# Felis catus EFEMP2, EGF containing fibulin extracellular matrix protein 2

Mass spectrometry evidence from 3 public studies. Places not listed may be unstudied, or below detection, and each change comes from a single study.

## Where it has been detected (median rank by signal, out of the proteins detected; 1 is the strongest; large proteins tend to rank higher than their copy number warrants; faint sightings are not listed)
- connective tissue | rank 310 of 1800 (1 study)
- blood serum | rank 430 of 1600 (1 study)
- renal cortex | rank 1700 of 2600 (1 study)